## BT_1152 – D-3-phosphoglycerate dehydrogenase in Bacteroides thetaiotaomicron

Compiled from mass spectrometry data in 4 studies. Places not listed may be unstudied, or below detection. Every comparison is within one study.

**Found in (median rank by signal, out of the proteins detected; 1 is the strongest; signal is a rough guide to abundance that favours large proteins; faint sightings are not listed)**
• cultured cells — rank 86 of 1900 (4 studies, 35 to 130)
• cultured cells (Bacteroides thetaiotaomicron with Agathobacter rectalis) — rank 120 of 2000 (1 study)

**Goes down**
• Bacteroides thetaiotaomicron VPI-5482 cultures in minimal medium; egg-white protein vs glucose as sole carbon source: 2.1x (n=3)
• Bacteroides thetaiotaomicron VPI-5482 cultures in minimal medium; mucin vs glucose as sole carbon source: 2.2x (n=3)
• Bacteroides thetaiotaomicron VPI-5482 cultures in minimal medium; soy protein vs glucose as sole carbon source: 2.3x (n=3)
• Bacteroides thetaiotaomicron VPI-5482 cultures in minimal medium; yeast protein vs glucose as sole carbon source: 2.1x (n=3)
• whole cells of Bacteroides thetaiotaomicron VPI-5482; BT1221 (G6PDH) deletion vs wild type: 1.7x (n=6)
• whole cells of Bacteroides thetaiotaomicron VPI-5482; rokA (glucokinase) deletion vs wild type: 1.6x (n=5)